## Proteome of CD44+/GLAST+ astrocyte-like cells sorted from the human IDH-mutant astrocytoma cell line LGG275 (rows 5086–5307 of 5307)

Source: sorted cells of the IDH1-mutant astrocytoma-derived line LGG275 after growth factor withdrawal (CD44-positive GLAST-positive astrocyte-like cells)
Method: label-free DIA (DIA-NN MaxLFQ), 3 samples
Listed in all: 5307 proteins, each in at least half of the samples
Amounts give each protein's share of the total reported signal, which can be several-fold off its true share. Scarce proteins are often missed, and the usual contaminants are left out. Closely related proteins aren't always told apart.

Coiled-coil domain-containing protein 9B (CCDC9B) [Q6ZUT6]: 4 ppm; TBC domain-containing protein kinase-like protein (TBCK) [Q8TEA7]: 4 ppm, seen in 2 of 3; Mitochondrial genome maintenance exonuclease 1 (MGME1) [Q9BQP7]: 4 ppm; NADH-ubiquinone oxidoreductase chain 4 (MT-ND4) [P03905]: 4 ppm, seen in 2 of 3; Nucleolar GTP-binding protein 2 (GNL2) [Q13823]: 4 ppm; Proliferation marker protein Ki-67 (MKI67) [P46013]: 4 ppm, seen in 2 of 3; MICAL-like protein 1 (MICALL1) [Q8N3F8]: 4 ppm; Mediator of RNA polymerase II transcription subunit 20 (MED20) [Q9H944]: 4 ppm; Endonuclease III-like protein 1 (NTHL1) [P78549]: 4 ppm; Zinc finger CCCH-type with G patch domain-containing protein (ZGPAT) [Q8N5A5]: 3.9 ppm, seen in 2 of 3; mRNA-capping enzyme (RNGTT) [O60942]: 3.9 ppm; Threonylcarbamoyladenosine tRNA methylthiotransferase (CDKAL1) [Q5VV42]: 3.9 ppm; Ubiquitin carboxyl-terminal hydrolase 3 (USP3) [Q9Y6I4]: 3.9 ppm; GRIP and coiled-coil domain-containing protein 2 (GCC2) [Q8IWJ2]: 3.9 ppm; PAX-interacting protein 1 (PAXIP1) [Q6ZW49]: 3.9 ppm; Proton-activated chloride channel (PACC1) [Q9H813]: 3.9 ppm; Mediator of RNA polymerase II transcription subunit 6 (MED6) [O75586]: 3.9 ppm, seen in 2 of 3; E3 ubiquitin-protein ligase ARIH2 (ARIH2) [O95376]: 3.9 ppm; Neuronal PAS domain-containing protein 3 (NPAS3) [Q8IXF0]: 3.9 ppm; Rho guanine nucleotide exchange factor TIAM1 (TIAM1) [Q13009]: 3.9 ppm; Vacuolar fusion protein MON1 homolog B (MON1B) [Q7L1V2]: 3.9 ppm.
Mitogen-activated protein kinase 9 (MAPK9) [P45984]: 3.9 ppm, seen in 2 of 3; Zinc finger protein 888 (ZNF888) [P0CJ79]: 3.8 ppm, seen in 2 of 3; Ubiquitin carboxyl-terminal hydrolase 28 (USP28) [Q96RU2]: 3.8 ppm; Forkhead box protein O3 (FOXO3) [O43524]: 3.8 ppm; Mediator of RNA polymerase II transcription subunit 16 (MED16) [Q9Y2X0]: 3.8 ppm; Kinesin-like protein KIF13B (KIF13B) [Q9NQT8]: 3.8 ppm; Mitogen-activated protein kinase kinase kinase kinase 5 (MAP4K5) [Q9Y4K4]: 3.8 ppm; 2-5A-dependent ribonuclease (RNASEL) [Q05823]: 3.8 ppm; Lysine-specific demethylase 4D (KDM4D) [Q6B0I6]: 3.8 ppm; Mitogen-activated protein kinase kinase kinase kinase 3 (MAP4K3) [Q8IVH8]: 3.8 ppm, seen in 2 of 3; Protein-tyrosine sulfotransferase 1 (TPST1) [O60507]: 3.7 ppm; tRNA (uracil-5-)-methyltransferase homolog A (TRMT2A) [Q8IZ69]: 3.7 ppm; UPF0690 protein C1orf52 (C1orf52) [Q8N6N3]: 3.7 ppm; Mitochondrial ubiquitin ligase activator of NFKB 1 (MUL1) [Q969V5]: 3.7 ppm; Bromodomain-containing protein 2 (BRD2) [P25440]: 3.7 ppm; Deoxycytidylate deaminase (DCTD) [P32321]: 3.7 ppm; Host cell factor 2 (HCFC2) [Q9Y5Z7]: 3.7 ppm; Sterol regulatory element-binding protein 2 (SREBF2) [Q12772]: 3.6 ppm; E3 ubiquitin-protein ligase HECTD1 (HECTD1) [Q9ULT8]: 3.6 ppm; SLIT and NTRK-like protein 2 (SLITRK2) [Q9H156]: 3.6 ppm; Protein Jade-3 (JADE3) [Q92613]: 3.6 ppm.
DNA-binding protein inhibitor ID-1 (ID1) [P41134]: 3.6 ppm; YEATS domain-containing protein 2 (YEATS2) [Q9ULM3]: 3.6 ppm; Glucose-induced degradation protein 8 homolog (GID8) [Q9NWU2]: 3.6 ppm, seen in 2 of 3; Utrophin (UTRN) [P46939]: 3.5 ppm, seen in 2 of 3; Arf-GAP with Rho-GAP domain, ANK repeat and PH domain-containing protein 2 (ARAP2) [Q8WZ64]: 3.5 ppm; Proline-rich protein 14 (PRR14) [Q9BWN1]: 3.5 ppm; Lysine-specific demethylase 5A (KDM5A) [P29375]: 3.5 ppm, seen in 2 of 3; RUN domain-containing protein 3A (RUNDC3A) [Q59EK9]: 3.5 ppm; Trafficking protein particle complex subunit 12 (TRAPPC12) [Q8WVT3]: 3.5 ppm; Protein dpy-30 homolog (DPY30) [Q9C005]: 3.5 ppm, seen in 2 of 3; Tectonin beta-propeller repeat-containing protein 2 (TECPR2) [O15040]: 3.5 ppm; Protein SAAL1 (SAAL1) [Q96ER3]: 3.5 ppm; Oxygen-regulated protein 1 (RP1) [P56715]: 3.5 ppm; Repressor of RNA polymerase III transcription MAF1 homolog (MAF1) [Q9H063]: 3.5 ppm; Transcription factor COE1 (EBF1) [Q9UH73]: 3.4 ppm, seen in 2 of 3; MICAL-like protein 2 (MICALL2) [Q8IY33]: 3.4 ppm; Sterile alpha motif domain-containing protein 9-like (SAMD9L) [Q8IVG5]: 3.4 ppm; SAGA-associated factor 29 (SGF29) [Q96ES7]: 3.4 ppm, seen in 2 of 3; Endonuclease 8-like 2 (NEIL2) [Q969S2]: 3.4 ppm, seen in 2 of 3; Cyclin-T2 (CCNT2) [O60583]: 3.4 ppm, seen in 2 of 3; BRCA1-associated protein (BRAP) [Q7Z569]: 3.4 ppm.
Kelch-like protein 4 (KLHL4) [Q9C0H6]: 3.4 ppm, seen in 2 of 3; E3 ubiquitin-protein transferase MAEA (MAEA) [Q7L5Y9]: 3.4 ppm, seen in 2 of 3; Protein 4.1 (EPB41) [P11171]: 3.4 ppm; Fatty acid-binding protein 5 (FABP5) [Q01469]: 3.4 ppm, seen in 2 of 3; RWD domain-containing protein 4 (RWDD4) [Q6NW29]: 3.3 ppm; KAT8 regulatory NSL complex subunit 3 (KANSL3) [Q9P2N6]: 3.3 ppm, seen in 2 of 3; Rho GTPase-activating protein 18 (ARHGAP18) [Q8N392]: 3.3 ppm; Contactin-1 (CNTN1) [Q12860]: 3.3 ppm; Dual specificity calcium/calmodulin-dependent 3',5'-cyclic nucleotide phosphodiesterase 1C (PDE1C) [Q14123]: 3.2 ppm, seen in 2 of 3; Partitioning defective 3 homolog (PARD3) [Q8TEW0]: 3.2 ppm, seen in 2 of 3; Zinc finger protein 609 (ZNF609) [O15014]: 3.2 ppm, seen in 2 of 3; Neogenin (NEO1) [Q92859]: 3.2 ppm, seen in 2 of 3; Small integral membrane protein 12 (SMIM12) [Q96EX1]: 3.2 ppm; AT-rich interactive domain-containing protein 4A (ARID4A) [P29374]: 3.2 ppm, seen in 2 of 3; 18S rRNA aminocarboxypropyltransferase (TSR3) [Q9UJK0]: 3.2 ppm; Caspase activity and apoptosis inhibitor 1 (CAAP1) [Q9H8G2]: 3.2 ppm; Ribonuclease P protein subunit p29 (POP4) [O95707]: 3.2 ppm; Serine/threonine-protein kinase Nek7 (NEK7) [Q8TDX7]: 3.2 ppm, seen in 2 of 3; High mobility group nucleosome-binding domain-containing protein 3 (HMGN3) [Q15651]: 3.2 ppm; Diacylglycerol kinase zeta (DGKZ) [Q13574]: 3.1 ppm, seen in 2 of 3; Centrosomal protein of 68 kDa (CEP68) [Q76N32]: 3.1 ppm.
Serine/threonine-protein kinase BRSK2 (BRSK2) [Q8IWQ3]: 3.1 ppm; Transcription termination factor 4, mitochondrial (MTERF4) [Q7Z6M4]: 3.1 ppm; Store-operated calcium entry-associated regulatory factor (SARAF) [Q96BY9]: 3.1 ppm; Glycerol-3-phosphate acyltransferase 4 (GPAT4) [Q86UL3]: 3.1 ppm, seen in 2 of 3; NAD-dependent protein deacylase sirtuin-6 (SIRT6) [Q8N6T7]: 3.1 ppm, seen in 2 of 3; Probable ATP-dependent RNA helicase DHX40 (DHX40) [Q8IX18]: 3.1 ppm, seen in 2 of 3; Mediator of RNA polymerase II transcription subunit 22 (MED22) [Q15528]: 3.1 ppm, seen in 2 of 3; Voltage-dependent calcium channel beta subunit-associated regulatory protein (CBARP) [Q8N350]: 3.1 ppm; E3 ubiquitin-protein ligase HERC2 (HERC2) [O95714]: 3.1 ppm; Polypeptide N-acetylgalactosaminyltransferase 13 (GALNT13) [Q8IUC8]: 3 ppm, seen in 2 of 3; Male-specific lethal 1 homolog (MSL1) [Q68DK7]: 3 ppm; Protein mono-ADP-ribosyltransferase PARP14 (PARP14) [Q460N5]: 3 ppm; Low-density lipoprotein receptor-related protein 4 (LRP4) [O75096]: 3 ppm, seen in 2 of 3; tRNA-splicing endonuclease subunit Sen15 (TSEN15) [Q8WW01]: 3 ppm; Amyloid beta precursor protein binding family B member 2 (APBB2) [Q92870]: 3 ppm; Major facilitator superfamily domain-containing protein 8 (MFSD8) [Q8NHS3]: 3 ppm; Histone-lysine N-methyltransferase SETMAR (SETMAR) [Q53H47]: 3 ppm; Ribose-5-phosphate isomerase (RPIA) [P49247]: 3 ppm, seen in 2 of 3; T-complex protein 11-like protein 1 (TCP11L1) [Q9NUJ3]: 2.9 ppm, seen in 2 of 3; Chromodomain-helicase-DNA-binding protein 1 (CHD1) [O14646]: 2.9 ppm; Lysozyme C (LYZ) [P61626]: 2.9 ppm, seen in 2 of 3.
UPF0488 protein C8orf33 (C8orf33) [Q9H7E9]: 2.9 ppm; PTB-containing, cubilin and LRP1-interacting protein (PID1) [Q7Z2X4]: 2.9 ppm, seen in 2 of 3; Inactive rhomboid protein 1 (RHBDF1) [Q96CC6]: 2.9 ppm, seen in 2 of 3; KN motif and ankyrin repeat domain-containing protein 1 (KANK1) [Q14678]: 2.9 ppm; Apoptotic protease-activating factor 1 (APAF1) [O14727]: 2.9 ppm; Actin filament-associated protein 1 (AFAP1) [Q8N556]: 2.8 ppm, seen in 2 of 3; Dedicator of cytokinesis protein 6 (DOCK6) [Q96HP0]: 2.8 ppm, seen in 2 of 3; Tetratricopeptide repeat protein 7B (TTC7B) [Q86TV6]: 2.8 ppm, seen in 2 of 3; Dual E2 ubiquitin-conjugating enzyme/E3 ubiquitin-protein ligase BIRC6 (BIRC6) [Q9NR09]: 2.8 ppm, seen in 2 of 3; 12S rRNA N(4)-cytidine methyltransferase METTL15 (METTL15) [A6NJ78]: 2.8 ppm; E3 ubiquitin-protein transferase RMND5A (RMND5A) [Q9H871]: 2.8 ppm, seen in 2 of 3; Charged multivesicular body protein 7 (CHMP7) [Q8WUX9]: 2.8 ppm, seen in 2 of 3; Outer dense fiber protein 2 (ODF2) [Q5BJF6]: 2.8 ppm, seen in 2 of 3; mRNA-decapping enzyme 1B (DCP1B) [Q8IZD4]: 2.7 ppm; Inhibitor of nuclear factor kappa-B kinase subunit alpha (CHUK) [O15111]: 2.7 ppm; MBT domain-containing protein 1 (MBTD1) [Q05BQ5]: 2.7 ppm, seen in 2 of 3; Neuron navigator 1 (NAV1) [Q8NEY1]: 2.7 ppm; DNA excision repair protein ERCC-5 (ERCC5) [P28715]: 2.7 ppm, seen in 2 of 3; Dynamin-binding protein (DNMBP) [Q6XZF7]: 2.6 ppm; Spatacsin (SPG11) [Q96JI7]: 2.6 ppm; Phospholipid-transporting ATPase ABCA1 (ABCA1) [O95477]: 2.6 ppm.
Transcription elongation factor, mitochondrial (TEFM) [Q96QE5]: 2.6 ppm, seen in 2 of 3; 1-phosphatidylinositol 4,5-bisphosphate phosphodiesterase delta-4 (PLCD4) [Q9BRC7]: 2.6 ppm, seen in 2 of 3; Dual specificity protein kinase CLK1 (CLK1) [P49759]: 2.6 ppm; Uncharacterized protein C19orf47 (C19orf47) [Q8N9M1]: 2.6 ppm, seen in 2 of 3; Brefeldin A-inhibited guanine nucleotide-exchange protein 3 (ARFGEF3) [Q5TH69]: 2.6 ppm, seen in 2 of 3; NAD-capped RNA hydrolase NUDT12 (NUDT12) [Q9BQG2]: 2.6 ppm, seen in 2 of 3; Protein FAM131B (FAM131B) [Q86XD5]: 2.5 ppm, seen in 2 of 3; Sorting nexin-21 (SNX21) [Q969T3]: 2.5 ppm, seen in 2 of 3; Glutamine-dependent NAD(+) synthetase (NADSYN1) [Q6IA69]: 2.5 ppm; Histone-lysine N-methyltransferase SETDB1 (SETDB1) [Q15047]: 2.5 ppm, seen in 2 of 3; Sodium bicarbonate cotransporter 3 (SLC4A7) [Q9Y6M7]: 2.5 ppm, seen in 2 of 3; Ankyrin repeat and IBR domain-containing protein 1 (ANKIB1) [Q9P2G1]: 2.4 ppm, seen in 2 of 3; Protein kinase C epsilon type (PRKCE) [Q02156]: 2.4 ppm; Solute carrier family 53 member 1 (XPR1) [Q9UBH6]: 2.4 ppm; Gem-associated protein 8 (GEMIN8) [Q9NWZ8]: 2.4 ppm, seen in 2 of 3; Protein strawberry notch homolog 1 (SBNO1) [A3KN83]: 2.4 ppm, seen in 2 of 3; Mitochondrial coenzyme A transporter SLC25A42 (SLC25A42) [Q86VD7]: 2.4 ppm, seen in 2 of 3; F-box only protein 38 (FBXO38) [Q6PIJ6]: 2.4 ppm, seen in 2 of 3; Junctional adhesion molecule C (JAM3) [Q9BX67]: 2.4 ppm, seen in 2 of 3; Glucocorticoid modulatory element-binding protein 2 (GMEB2) [Q9UKD1]: 2.4 ppm, seen in 2 of 3; Armadillo-like helical domain-containing protein 3 (ARMH3) [Q5T2E6]: 2.4 ppm, seen in 2 of 3.
DNA replication complex GINS protein PSF3 (GINS3) [Q9BRX5]: 2.3 ppm, seen in 2 of 3; Rho GTPase-activating protein 32 (ARHGAP32) [A7KAX9]: 2.3 ppm; Zinc finger FYVE domain-containing protein 26 (ZFYVE26) [Q68DK2]: 2.3 ppm, seen in 2 of 3; A-kinase anchor protein SPHKAP (SPHKAP) [Q2M3C7]: 2.3 ppm; tRNA endonuclease ANKZF1 (ANKZF1) [Q9H8Y5]: 2.3 ppm, seen in 2 of 3; Nuclear valosin-containing protein-like (NVL) [O15381]: 2.2 ppm; Poly(ADP-ribose) glycohydrolase (PARG) [Q86W56]: 2.2 ppm, seen in 2 of 3; Integrin beta-5 (ITGB5) [P18084]: 2.1 ppm; Glutathione S-transferase C-terminal domain-containing protein (GSTCD) [Q8NEC7]: 2.1 ppm; V-type proton ATPase 116 kDa subunit a 2 (ATP6V0A2) [Q9Y487]: 2.1 ppm; Ubiquitin conjugation factor E4 B (UBE4B) [O95155]: 2.1 ppm; Zinc finger and BTB domain-containing protein 4 (ZBTB4) [Q9P1Z0]: 2.1 ppm, seen in 2 of 3; Spindlin interactor and repressor of chromatin-binding protein (SPINDOC) [Q9BUA3]: 2.1 ppm, seen in 2 of 3; Ribosomal protein S6 kinase alpha-1 (RPS6KA1) [Q15418]: 2.1 ppm, seen in 2 of 3; Nuclear factor NF-kappa-B p100 subunit (NFKB2) [Q00653]: 2.1 ppm, seen in 2 of 3; Semaphorin-6A (SEMA6A) [Q9H2E6]: 2 ppm; WD repeat-containing protein 54 (WDR54) [Q9H977]: 2 ppm, seen in 2 of 3; Arf-GAP domain and FG repeat-containing protein 2 (AGFG2) [O95081]: 2 ppm; LIM domain kinase 1 (LIMK1) [P53667]: 2 ppm; Exportin-6 (XPO6) [Q96QU8]: 2 ppm, seen in 2 of 3; Polyphosphoinositide phosphatase (FIG4) [Q92562]: 1.9 ppm, seen in 2 of 3.
NFATC2-interacting protein (NFATC2IP) [Q8NCF5]: 1.9 ppm, seen in 2 of 3; CDK5 regulatory subunit-associated protein 2 (CDK5RAP2) [Q96SN8]: 1.9 ppm, seen in 2 of 3; Dystrophia myotonica WD repeat-containing protein (DMWD) [Q09019]: 1.9 ppm; DNA-binding protein RFX5 (RFX5) [P48382]: 1.8 ppm; Tripartite motif-containing protein 26 (TRIM26) [Q12899]: 1.8 ppm, seen in 2 of 3; Long-chain-fatty-acid--CoA ligase 4 (ACSL4) [O60488]: 1.8 ppm, seen in 2 of 3; Tyrosine-protein kinase ABL1 (ABL1) [P00519]: 1.8 ppm; Bridge-like lipid transfer protein family member 3A (BLTP3A) [Q6BDS2]: 1.8 ppm; Vesicle transport through interaction with t-SNAREs homolog 1A (VTI1A) [Q96AJ9]: 1.8 ppm; DNA primase small subunit (PRIM1) [P49642]: 1.8 ppm, seen in 2 of 3; RWD domain-containing protein 2B (RWDD2B) [P57060]: 1.7 ppm; BRD4-interacting chromatin-remodeling complex-associated protein (BICRA) [Q9NZM4]: 1.7 ppm; Trinucleotide repeat-containing gene 6B protein (TNRC6B) [Q9UPQ9]: 1.7 ppm; Low-density lipoprotein receptor-related protein 1B (LRP1B) [Q9NZR2]: 1.7 ppm, seen in 2 of 3; Phosphatidylinositol-3,5-bisphosphate 3-phosphatase MTMR14 (MTMR14) [Q8NCE2]: 1.7 ppm, seen in 2 of 3; Myb/SANT-like DNA-binding domain-containing protein 7 (MSANTD7) [A0A1W2PQ72]: 1.6 ppm, seen in 2 of 3; Colorectal mutant cancer protein (MCC) [P23508]: 1.6 ppm, seen in 2 of 3; Zinc finger protein OZF (ZNF146) [Q15072]: 1.6 ppm, seen in 2 of 3; POZ-, AT hook-, and zinc finger-containing protein 1 (PATZ1) [Q9HBE1]: 1.6 ppm, seen in 2 of 3; Up-regulator of cell proliferation (URGCP) [Q8TCY9]: 1.5 ppm; TGF-beta-activated kinase 1 and MAP3K7-binding protein 2 (TAB2) [Q9NYJ8]: 1.5 ppm.
Coiled-coil domain-containing protein 137 (CCDC137) [Q6PK04]: 1.5 ppm, seen in 2 of 3; Leucine-rich repeat-containing protein 41 (LRRC41) [Q15345]: 1.5 ppm, seen in 2 of 3; Zinc finger protein 524 (ZNF524) [Q96C55]: 1.5 ppm, seen in 2 of 3; Calcium-responsive transactivator (SS18L1) [O75177]: 1.5 ppm; Semaphorin-6D (SEMA6D) [Q8NFY4]: 1.5 ppm; KICSTOR complex protein ITFG2 (ITFG2) [Q969R8]: 1.4 ppm, seen in 2 of 3; Gamma-tubulin complex component 6 (TUBGCP6) [Q96RT7]: 1.4 ppm; Transport and Golgi organization protein 6 homolog (TANGO6) [Q9C0B7]: 1.4 ppm; Protein phosphatase EYA3 (EYA3) [Q99504]: 1.3 ppm, seen in 2 of 3; E3 ubiquitin-protein ligase UHRF2 (UHRF2) [Q96PU4]: 1.3 ppm, seen in 2 of 3; V-type proton ATPase subunit F (ATP6V1F) [Q16864]: 1.3 ppm; Coiled-coil domain-containing protein 97 (CCDC97) [Q96F63]: 1.3 ppm, seen in 2 of 3; Multifunctional protein CAD (CAD) [P27708]: 1.3 ppm, seen in 2 of 3; Zinc finger protein 276 (ZNF276) [Q8N554]: 1.2 ppm, seen in 2 of 3; tRNA (guanine(27)-N(2))-dimethyltransferase (TRMT1L) [Q7Z2T5]: 1.2 ppm, seen in 2 of 3; Integrator complex subunit 12 (INTS12) [Q96CB8]: 1.1 ppm; PHD finger protein 12 (PHF12) [Q96QT6]: 1.1 ppm, seen in 2 of 3; KICSTOR complex protein kaptin (KPTN) [Q9Y664]: 1.1 ppm, seen in 2 of 3; Microtubule-associated serine/threonine-protein kinase 1 (MAST1) [Q9Y2H9]: 1.1 ppm, seen in 2 of 3; Kinesin heavy chain isoform 5A (KIF5A) [Q12840]: 1.1 ppm, seen in 2 of 3; Coiled-coil domain-containing protein 82 (CCDC82) [Q8N4S0]: 1 ppm, seen in 2 of 3.
Chromosome transmission fidelity protein 18 homolog (CHTF18) [Q8WVB6]: 1 ppm, seen in 2 of 3; Polyprenal reductase (SRD5A3) [Q9H8P0]: 1 ppm, seen in 2 of 3; Voltage-dependent calcium channel subunit alpha-2/delta-2 (CACNA2D2) [Q9NY47]: 0.93 ppm; Leukocyte receptor cluster member 1 (LENG1) [Q96BZ8]: 0.91 ppm, seen in 2 of 3; BAG family molecular chaperone regulator 1 (BAG1) [Q99933]: 0.9 ppm, seen in 2 of 3; SH2B adapter protein 1 (SH2B1) [Q9NRF2]: 0.86 ppm, seen in 2 of 3; Interferon-related developmental regulator 1 (IFRD1) [O00458]: 0.85 ppm, seen in 2 of 3; Protein phosphatase 1 regulatory subunit 12B (PPP1R12B) [O60237]: 0.85 ppm, seen in 2 of 3; Calcium/calmodulin-dependent protein kinase kinase 2 (CAMKK2) [Q96RR4]: 0.72 ppm, seen in 2 of 3; Transmembrane protein 14A (TMEM14A) [Q9Y6G1]: 0.68 ppm, seen in 2 of 3; Zinc finger CCCH domain-containing protein 6 (ZC3H6) [P61129]: 0.62 ppm, seen in 2 of 3; Tudor domain-containing protein 7 (TDRD7) [Q8NHU6]: 0.59 ppm.